**Protein composition of polysomes from mock-infected human Huh7 hepatoma cells (rows 1–197 of 988)**

Polysomes, mRNAs loaded with several translating ribosomes, were isolated from the human hepatoma cell line Huh7 and their proteins identified by mass spectrometry. These cells were mock infected and serve as the uninfected reference for studies of how RNA viruses take over host translation.

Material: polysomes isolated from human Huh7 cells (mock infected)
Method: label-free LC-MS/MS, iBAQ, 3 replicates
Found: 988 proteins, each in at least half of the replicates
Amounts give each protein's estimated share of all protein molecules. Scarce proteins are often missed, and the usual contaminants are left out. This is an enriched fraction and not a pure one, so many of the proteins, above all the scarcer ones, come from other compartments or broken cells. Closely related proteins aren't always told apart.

Large ribosomal subunit protein eL29 (RPL29) [P47914]: 3.7%, usual location: cytoplasm; Small ribosomal subunit protein uS11 (RPS14) [P62263]: 3.2%, usual location: cytoplasm and nucleus; Nucleophosmin (NPM1) [P06748]: 3%, usual location: nucleus and nucleolus; Large ribosomal subunit protein eL30 (RPL30) [P62888]: 2.8%, usual location: cytoplasm; Large ribosomal subunit protein uL30 (RPL7) [P18124]: 2.8%, usual location: cytoplasm; Large ribosomal subunit protein eL32 (RPL32) [P62910]: 2.5%, usual location: cytoplasm; Large ribosomal subunit protein P1 (RPLP1) [P05386]: 2.4%; Large ribosomal subunit protein P2 (RPLP2) [P05387]: 2.2%; Large ribosomal subunit protein eL8 (RPL7A) [P62424]: 2.1%, usual location: cytoplasm; Small ribosomal subunit protein eS8 (RPS8) [P62241]: 2%, usual location: cytoplasm and membrane; Large ribosomal subunit protein uL23 (RPL23A) [P62750]: 1.8%, usual location: cytoplasm and nucleus; Large ribosomal subunit protein eL13 (RPL13) [P26373]: 1.8%, usual location: cytoplasm; Small ribosomal subunit protein uS14 (RPS29) [P62273]: 1.7%, usual location: cytoplasm and cytosol.
Small ribosomal subunit protein eS26 (RPS26/RPS26P11) [P62854]: 1.7%, usual location: cytoplasm and cytosol; Small ribosomal subunit protein eS27 (RPS27) [P42677]: 1.7%, usual location: cytoplasm and nucleus; Large ribosomal subunit protein uL29 (RPL35) [P42766]: 1.6%, usual location: cytoplasm; Large ribosomal subunit protein uL2 (RPL8) [P62917]: 1.4%, usual location: cytoplasm; Large ribosomal subunit protein uL13 (RPL13A) [P40429]: 1.3%, usual location: cytoplasm; Large ribosomal subunit protein uL24 (RPL26) [P61254]: 1.3%, usual location: cytoplasm; Large ribosomal subunit protein uL3 (RPL3) [P39023]: 1.3%, usual location: nucleus and nucleolus; Small ribosomal subunit protein uS12 (RPS23) [P62266]: 1.3%, usual location: cytoplasm and cytosol; Large ribosomal subunit protein uL5 (RPL11) [P62913]: 1.2%, usual location: nucleus and nucleolus; Small ribosomal subunit protein uS13 (RPS18) [P62269]: 1.2%, usual location: cytoplasm; Large ribosomal subunit protein eL20 (RPL18A) [Q02543]: 1.2%, usual location: cytoplasm; Small ribosomal subunit protein uS17 (RPS11) [P62280]: 1.2%, usual location: cytoplasm and nucleus; Large ribosomal subunit protein eL28 (RPL28) [P46779]: 1.1%, usual location: cytoplasm.
Large ribosomal subunit protein uL18 (RPL5) [P46777]: 1.1%, usual location: cytoplasm and nucleus; Large ribosomal subunit protein eL15 (RPL15) [P61313]: 1.1%, usual location: cytoplasm; Small ribosomal subunit protein uS7 (RPS5) [P46782]: 1.1%, usual location: cytoplasm and nucleus; Large ribosomal subunit protein eL27 (RPL27) [P61353]: 1.1%, usual location: cytoplasm and cytosol; Large ribosomal subunit protein eL43 (RPL37A) [P61513]: 1.1%, usual location: cytoplasm; Large ribosomal subunit protein eL21 (RPL21) [P46778]: 1%, usual location: cytoplasm and cytosol; Ribosomal protein eL42-like (RPL36AL) [Q969Q0]: 1%, usual location: cytoplasm; Large ribosomal subunit protein eL19 (RPL19) [P84098]: 1%, usual location: cytoplasm; Small ribosomal subunit protein eS1 (RPS3A) [P61247]: 1%, usual location: cytoplasm and nucleus; Small ribosomal subunit protein uS2 (RPSA) [P08865]: 1%, usual location: cell membrane and cytoplasm; Small ribosomal subunit protein eS12 (RPS12) [P25398]: 0.98%, usual location: cytoplasm and nucleus; Small ribosomal subunit protein uS4 (RPS9) [P46781]: 0.98%, usual location: cytoplasm and nucleus; Large ribosomal subunit protein uL22 (RPL17) [P18621]: 0.97%, usual location: cytoplasm.
Large ribosomal subunit protein uL10 (RPLP0/RPLP0P6) [P05388]: 0.96%, usual location: nucleus and cytoplasm; Ubiquitin-ribosomal protein eS31 fusion protein (RPS27A) [P62979]: 0.94%, usual location: cytoplasm and nucleus; Large ribosomal subunit protein eL22 (RPL22) [P35268]: 0.93%, usual location: cytoplasm; Large ribosomal subunit protein eL36 (RPL36) [Q9Y3U8]: 0.91%, usual location: cytoplasm and cytosol; Small ribosomal subunit protein eS25 (RPS25) [P62851]: 0.89%, usual location: cytoplasm; Large ribosomal subunit protein uL16 (RPL10) [P27635]: 0.86%, usual location: cytoplasm; Small ribosomal subunit protein eS17 (RPS17) [P08708]: 0.85%, usual location: cytoplasm and nucleus; Large ribosomal subunit protein eL14 (RPL14) [P50914]: 0.79%, usual location: cytoplasm; Large ribosomal subunit protein eL38 (RPL38) [P63173]: 0.79%, usual location: cytoplasm; Small ribosomal subunit protein eS28 (RPS28) [P62857]: 0.75%, usual location: cytoplasm and cytosol; Large ribosomal subunit protein eL6 (RPL6) [Q02878]: 0.74%, usual location: cytoplasm and cytosol; Small ribosomal subunit protein eS6 (RPS6) [P62753]: 0.74%, usual location: cytoplasm and nucleus; Protein yippee-like 5 (YPEL5) [P62699]: 0.73%, usual location: nucleus and cytoplasm.
Large ribosomal subunit protein uL1 (RPL10A) [P62906]: 0.72%, usual location: cytoplasm; Nucleolin (NCL) [P19338]: 0.69%, usual location: nucleus and nucleolus; Small ribosomal subunit protein uS3 (RPS3) [P23396]: 0.69%, usual location: cytoplasm and nucleus; Large ribosomal subunit protein uL15 (RPL27A) [P46776]: 0.65%, usual location: cytoplasm; Small ribosomal subunit protein uS9 (RPS16) [P62249]: 0.65%, usual location: cytoplasm and nucleus; Putative ribosomal protein eL39-like 5 (RPL39P5/RPL39) [Q59GN2]: 0.64%; Small ribosomal subunit protein eS7 (RPS7) [P62081]: 0.63%, usual location: cytoplasm and cytoskeleton; Small ribosomal subunit protein uS10 (RPS20) [P60866]: 0.63%, usual location: cytoplasm; Small ribosomal subunit protein eS19 (RPS19) [P39019]: 0.62%, usual location: cytoplasm and nucleus; Large ribosomal subunit protein eL31 (RPL31) [P62899]: 0.62%, usual location: cytoplasm; Large ribosomal subunit protein eL33 (RPL35A) [P18077]: 0.62%, usual location: cytoplasm; Small ribosomal subunit protein RACK1 (RACK1) [P63244]: 0.61%, usual location: cell membrane and cytoplasm; Large ribosomal subunit protein uL14 (RPL23) [P62829]: 0.61%, usual location: cytoplasm.
Large ribosomal subunit protein eL18 (RPL18) [Q07020]: 0.58%, usual location: cytoplasm and cytosol; Small ribosomal subunit protein eS21 (RPS21) [P63220]: 0.57%, usual location: cytoplasm and cytosol; Ribosome-binding protein 1 (RRBP1) [Q9P2E9]: 0.56%, usual location: endoplasmic reticulum; Large ribosomal subunit protein eL34 (RPL34) [P49207]: 0.53%, usual location: cytoplasm and cytosol; Small ribosomal subunit protein uS15 (RPS13) [P62277]: 0.5%, usual location: cytoplasm and nucleus; Large ribosomal subunit protein uL6 (RPL9) [P32969]: 0.5%, usual location: cytoplasm; Y-box-binding protein 1 (YBX1) [P67809]: 0.47%, usual location: cytoplasm and nucleus; Small ribosomal subunit protein eS24 (RPS24) [P62847]: 0.46%, usual location: cytoplasm and nucleus; Ubiquitin-like FUBI-ribosomal protein eS30 fusion protein (FAU) [P62861]: 0.45%, usual location: cytoplasm and nucleus; Large ribosomal subunit protein eL24 (RPL24) [P83731]: 0.44%, usual location: cytoplasm; Large ribosomal subunit protein uL4 (RPL4) [P36578]: 0.44%, usual location: cytoplasm; Vimentin (VIM) [P08670]: 0.41%, usual location: cytoplasm and cytoskeleton; Small ribosomal subunit protein eS10 (RPS10) [P46783]: 0.41%, usual location: cytoplasm and nucleus.
Small ribosomal subunit protein uS5 (RPS2) [P15880]: 0.4%, usual location: cytoplasm and nucleus; Small ribosomal subunit protein uS8 (RPS15A) [P62244]: 0.39%, usual location: cytoplasm and nucleus; Polyadenylate-binding protein 1 (PABPC1) [P11940]: 0.34%, usual location: cytoplasm and stress granule; SERPINE1 mRNA-binding protein 1 (SERBP1) [Q8NC51]: 0.32%, usual location: cytoplasm and nucleus; Tubulin alpha-1C chain (TUBA1C) [Q9BQE3]: 0.3%, usual location: cytoplasm and cytoskeleton; Tubulin beta-4B chain (TUBB4B) [P68371]: 0.28%, usual location: cytoplasm and cytoskeleton; Small ribosomal subunit protein uS19 (RPS15) [P62841]: 0.26%, usual location: cytoplasm; Protein kinase C beta type (PRKCB/KRT8) [P05771]: 0.25%, usual location: cytoplasm and nucleus; Insulin-like growth factor 2 mRNA-binding protein 1 (IGF2BP1) [Q9NZI8]: 0.23%, usual location: nucleus and cytoplasm; Histone H1.5 (H1-5) [P16401]: 0.21%, usual location: nucleus and chromosome; Large ribosomal subunit protein uL11 (RPL12) [P30050]: 0.2%, usual location: cytoplasm; Elongation factor 1-alpha 1 (EEF1A1/EEF1A1P5) [P68104]: 0.19%, usual location: cytoplasm and nucleus; Ubiquitin-ribosomal protein eL40 fusion protein (UBA52/UBC) [P62987]: 0.17%, usual location: cytoplasm and nucleus.
Heterogeneous nuclear ribonucleoprotein A1 (HNRNPA1/HNRNPA1L2) [P09651]: 0.16%, usual location: nucleus and cytoplasm; Nucleolar RNA helicase 2 (DDX21) [Q9NR30]: 0.14%, usual location: nucleus and nucleolus; Histone H4 (H4C1) [P62805]: 0.12%, usual location: nucleus and chromosome; Tropomyosin alpha-4 chain (TPM4) [P67936]: 0.12%, usual location: cytoplasm and cytoskeleton; Protein lin-28 homolog B (LIN28B) [Q6ZN17]: 0.11%, usual location: nucleus and nucleolus; Prohibitin-2 (PHB2) [Q99623]: 0.11%, usual location: mitochondrion and cytoplasm; Interleukin enhancer-binding factor 3 (ILF3) [Q12906]: 0.11%, usual location: nucleus and nucleolus; Heterogeneous nuclear ribonucleoprotein M (HNRNPM) [P52272]: 0.11%, usual location: nucleus and nucleolus; Melanoma-associated antigen B2 (MAGEB2) [O15479]: 0.11%; Heat shock cognate 71 kDa protein (HSPA8) [P11142]: 0.11%, usual location: cytoplasm and melanosome; Histone H2B type 1-M (H2BC14/H2BC15/H2BC9/…) [Q99879]: 0.1%, usual location: nucleus and chromosome; Prohibitin 1 (PHB1) [P35232]: 0.1%, usual location: mitochondrion and nucleus; SPATS2-like protein (SPATS2L) [Q9NUQ6]: 0.1%, usual location: cytoplasm and nucleus.
Staphylococcal nuclease domain-containing protein 1 (SND1) [Q7KZF4]: 0.08%, usual location: cytoplasm and nucleus; Proliferation-associated protein 2G4 (PA2G4) [Q9UQ80]: 0.072%, usual location: cytoplasm and nucleus; Serine/arginine-rich splicing factor 3 (SRSF3) [P84103]: 0.068%, usual location: nucleus and cytoplasm; Heterogeneous nuclear ribonucleoprotein Q (SYNCRIP) [O60506]: 0.065%, usual location: cytoplasm and microsome; Interleukin enhancer-binding factor 2 (ILF2) [Q12905]: 0.061%, usual location: nucleus and nucleolus; Signal recognition particle 14 kDa protein (SRP14) [P37108]: 0.059%, usual location: cytoplasm; Ribosomal L1 domain-containing protein 1 (RSL1D1) [O76021]: 0.058%, usual location: nucleus and nucleolus; Pre-mRNA-processing factor 19 (PRPF19) [Q9UMS4]: 0.056%, usual location: nucleus and nucleoplasm; ATP-dependent RNA helicase A (DHX9) [Q08211]: 0.054%, usual location: nucleus and nucleoplasm; Tubulin alpha-1B chain (TUBA1B) [P68363]: 0.054%, usual location: cytoplasm and cytoskeleton; Coagulation factor VII (F7) [P08709]: 0.053%, usual location: secreted; Ribosome biogenesis protein BRX1 homolog (BRIX1) [Q8TDN6]: 0.053%, usual location: nucleus and nucleolus; Histone H3.2 (H3C15) [Q71DI3]: 0.052%, usual location: nucleus and chromosome.
Polyadenylate-binding protein 4 (PABPC4) [Q13310]: 0.052%, usual location: cytoplasm; Tubulin beta chain (TUBB) [P07437]: 0.051%, usual location: cytoplasm and cytoskeleton; 28S rRNA (cytosine(4447)-C(5))-methyltransferase (NOP2) [P46087]: 0.05%, usual location: nucleus and nucleolus; Small nuclear ribonucleoprotein Sm D3 (SNRPD3) [P62318]: 0.049%, usual location: cytoplasm and cytosol; Double-stranded RNA-binding protein Staufen homolog 1 (STAU1) [O95793]: 0.049%, usual location: cytoplasm and rough endoplasmic reticulum; Nucleolar protein 56 (NOP56) [O00567]: 0.048%, usual location: nucleus and nucleolus; Histone H2A type 1-D (H2AC7/H2AC14/H2AC12/…) [P20671]: 0.047%, usual location: nucleus and chromosome; LINE-1 retrotransposable element ORF1 protein (L1RE1) [Q9UN81]: 0.046%, usual location: nucleus and nucleolus; Protein cholesin (CHLSN) [Q9BRJ6]: 0.045%, usual location: secreted; Probable ATP-dependent RNA helicase DDX5 (DDX5) [P17844]: 0.045%, usual location: nucleus and nucleolus; Caprin-1 (CAPRIN1) [Q14444]: 0.044%, usual location: cytoplasm and cytoplasmic ribonucleoprotein granule; Endoplasmic reticulum chaperone BiP (HSPA5) [P11021]: 0.044%, usual location: endoplasmic reticulum and melanosome; THO complex subunit 4 (ALYREF) [Q86V81]: 0.043%, usual location: nucleus and cytoplasm.
Inward rectifier potassium channel 2 (KCNJ2/PFN3) [P63252]: 0.041%, usual location: cell membrane and sarcolemma; Ras GTPase-activating protein-binding protein 1 (G3BP1) [Q13283]: 0.04%, usual location: cytoplasm and cytosol; Lysine--tRNA ligase (KARS1) [Q15046]: 0.039%, usual location: cytoplasm and cytosol; Heterochromatin protein 1-binding protein 3 (HP1BP3) [Q5SSJ5]: 0.039%, usual location: nucleus and chromosome; Heterogeneous nuclear ribonucleoprotein D0 (HNRNPD) [Q14103]: 0.039%, usual location: nucleus and cytoplasm; Glucose-6-phosphate 1-dehydrogenase (G6PD) [P11413]: 0.037%, usual location: cytoplasm and cytosol; Histone H1.0 (H1-0) [P07305]: 0.037%, usual location: nucleus and chromosome; Glyceraldehyde-3-phosphate dehydrogenase (GAPDH) [P04406]: 0.036%, usual location: cytoplasm and cytosol; Glycogenin-1 (GYG1) [P46976]: 0.036%, usual location: cytoplasm and nucleus; Beta-actin-like protein 2 (ACTBL2) [Q562R1]: 0.035%, usual location: cytoplasm and cytoskeleton; Protein LLP homolog (LLPH) [Q9BRT6]: 0.035%, usual location: nucleus and nucleolus; Eukaryotic translation initiation factor 6 (EIF6) [P56537]: 0.034%, usual location: cytoplasm and nucleus; Non-selective voltage-gated ion channel VDAC1 (VDAC1) [P21796]: 0.034%, usual location: mitochondrion and cell membrane.
Small nuclear ribonucleoprotein Sm D1 (SNRPD1) [P62314]: 0.034%, usual location: cytoplasm and cytosol; Enhancer of rudimentary homolog (ERH) [P84090]: 0.034%, usual location: nucleus; Cell growth-regulating nucleolar protein (LYAR) [Q9NX58]: 0.032%, usual location: nucleus and nucleolus; Heterogeneous nuclear ribonucleoprotein A0 (HNRNPA0) [Q13151]: 0.032%, usual location: nucleus; Small nuclear ribonucleoprotein Sm D2 (SNRPD2) [P62316]: 0.032%, usual location: cytoplasm and cytosol; Tubulin beta-2B chain (TUBB2B) [Q9BVA1]: 0.031%, usual location: cytoplasm and cytoskeleton; Heterogeneous nuclear ribonucleoproteins C1/C2 (HNRNPC) [P07910]: 0.031%, usual location: nucleus; Heterogeneous nuclear ribonucleoprotein R (HNRNPR) [O43390]: 0.03%, usual location: nucleus and microsome; Probable rRNA-processing protein EBP2 (EBNA1BP2) [Q99848]: 0.03%, usual location: nucleus and nucleolus; Activated RNA polymerase II transcriptional coactivator p15 (SUB1) [P53999]: 0.029%, usual location: nucleus; Leucine-rich repeat-containing protein 59 (LRRC59) [Q96AG4]: 0.029%, usual location: microsome membrane and endoplasmic reticulum; DNA-dependent protein kinase catalytic subunit (PRKDC) [P78527]: 0.029%, usual location: nucleus and nucleolus; ADP/ATP translocase 3 (SLC25A6) [P12236]: 0.028%, usual location: mitochondrion and membrane.
DNA topoisomerase 1 (TOP1) [P11387]: 0.028%, usual location: nucleus and nucleolus; Solute carrier family 25 member 3 (SLC25A3) [Q00325]: 0.028%, usual location: mitochondrion; Histone H1.2 (H1-2) [P16403]: 0.028%, usual location: nucleus and chromosome; Aldo-keto reductase family 1 member C1 (AKR1C1) [Q04828]: 0.027%, usual location: cytoplasm and cytosol; ATPase family AAA domain-containing protein 3A (ATAD3A) [Q9NVI7]: 0.027%, usual location: mitochondrion; Insulin-like growth factor 2 mRNA-binding protein 3 (IGF2BP3) [O00425]: 0.027%, usual location: nucleus and cytoplasm; Dolichyl-diphosphooligosaccharide--protein glycosyltransferase subunit 1 (RPN1) [P04843]: 0.027%, usual location: endoplasmic reticulum and melanosome; Protein LYRIC (MTDH) [Q86UE4]: 0.025%, usual location: endoplasmic reticulum and nucleus; Non-selective voltage-gated ion channel VDAC3 (VDAC3) [Q9Y277]: 0.025%, usual location: mitochondrion and membrane; Heterogeneous nuclear ribonucleoprotein A/B (HNRNPAB) [Q99729]: 0.025%, usual location: nucleus and cytoplasm; BAG family molecular chaperone regulator 2 (BAG2) [O95816]: 0.025%; Heterogeneous nuclear ribonucleoprotein U (HNRNPU) [Q00839]: 0.025%, usual location: nucleus and chromosome; Coatomer subunit beta' (COPB2) [P35606]: 0.024%, usual location: cytoplasm and cytosol.
Dolichyl-diphosphooligosaccharide--protein glycosyltransferase subunit 2 (RPN2) [P04844]: 0.024%, usual location: endoplasmic reticulum; Regulator of nonsense transcripts 1 (UPF1) [Q92900]: 0.024%, usual location: cytoplasm and p-body; ELAV-like protein 1 (ELAVL1) [Q15717]: 0.023%, usual location: cytoplasm and nucleus; Electron transfer flavoprotein subunit beta (ETFB) [P38117]: 0.023%, usual location: mitochondrion; Signal recognition particle 9 kDa protein (SRP9) [P49458]: 0.023%, usual location: cytoplasm; Tubulin beta-8 chain (TUBB8) [Q3ZCM7]: 0.023%, usual location: cytoplasm and cytoskeleton; Nucleoplasmin-3 (NPM3) [O75607]: 0.022%, usual location: nucleus and nucleolus; Membrane-associated progesterone receptor component 2 (PGRMC2) [O15173]: 0.022%, usual location: membrane and nucleus; Cyclin-dependent kinase 1 (CDK1) [P06493]: 0.021%, usual location: nucleus and cytoplasm; Survival motor neuron protein (SMN1) [Q16637]: 0.021%, usual location: nucleus and gem; Unconventional myosin-Ib (MYO1B) [O43795]: 0.021%; Histone H1.1 (H1-1) [Q02539]: 0.021%, usual location: nucleus and chromosome; Phenylalanine--tRNA ligase beta subunit (FARSB) [Q9NSD9]: 0.02%, usual location: cytoplasm.
Vigilin (HDLBP) [Q00341]: 0.02%, usual location: cytoplasm and nucleus; DnaJ homolog subfamily B member 2 (DNAJB2/ATP5F1A) [P25686]: 0.02%, usual location: cytoplasm and nucleus; La-related protein 1 (LARP1) [Q6PKG0]: 0.02%, usual location: cytoplasm and cytoplasmic granule; Heterogeneous nuclear ribonucleoprotein L (HNRNPL) [P14866]: 0.019%, usual location: nucleus and nucleoplasm; 7-dehydrocholesterol reductase (DHCR7) [Q9UBM7]: 0.019%, usual location: endoplasmic reticulum; Phenylalanine--tRNA ligase alpha subunit (FARSA) [Q9Y285]: 0.019%, usual location: cytoplasm; Casein kinase II subunit alpha (CSNK2A1/CSNK2A3) [P68400]: 0.019%, usual location: nucleus; Very-long-chain (3R)-3-hydroxyacyl-CoA dehydratase 3 (HACD3) [Q9P035]: 0.019%, usual location: endoplasmic reticulum; EBP cholestenol delta-isomerase (EBP) [C9J719]: 0.018%; Coatomer subunit alpha (COPA) [P53621]: 0.018%, usual location: cytoplasm and Golgi; Small nuclear ribonucleoprotein-associated proteins B and B' (SNRPB/SNRPN) [P14678]: 0.018%, usual location: cytoplasm and cytosol; HIG1 domain family member 1A, mitochondrial (HIGD1A/CLEC11A) [Q9Y241]: 0.018%, usual location: mitochondrion; Small nuclear ribonucleoprotein E (SNRPE) [P62304]: 0.018%, usual location: cytoplasm and cytosol.
GTP-binding nuclear protein Ran (RAN) [P62826]: 0.017%, usual location: nucleus and cytoplasm; Aspartyl/asparaginyl beta-hydroxylase (ASPH) [Q12797]: 0.017%, usual location: endoplasmic reticulum and sarcoplasmic reticulum membrane.

Proteins of both ribosomal subunits make up almost the entire top of the list, as expected for a polysome preparation. Nucleophosmin, a nucleolar rRNA-binding protein, and linker histone H1.4 also rank high; both commonly co-sediment with ribosomes in gradient fractions. Translation-related factors such as SRP14, EIF3L and ABCF1 are found at much lower levels.